# SCO1422, Membrane protein in Streptomyces coelicolor

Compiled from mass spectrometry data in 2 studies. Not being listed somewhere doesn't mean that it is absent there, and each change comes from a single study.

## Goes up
- Streptomyces coelicolor colonies grown on SFM agar | strain 2H1A vs wild type | 2.1× (n=3)
- Streptomyces coelicolor colonies grown on SFM agar | strain 2H1I vs wild type | 2.4× (n=3)
- Streptomyces coelicolor colonies grown on SFM agar | strain 8H1B vs wild type | 2.4× (n=3)
- Streptomyces coelicolor colonies grown on SFM agar | strain 9H1A vs wild type | 1.8× (n=3)
- Streptomyces coelicolor colonies grown on SFM agar | strain 9H1B vs wild type | 3.4× (n=3)
- Streptomyces coelicolor A3(2) scbA deletion strains grown on solid 79NG medium | atrA overexpression vs empty vector, both in scbA deletion strain, 27 h | 2.5× (n=3)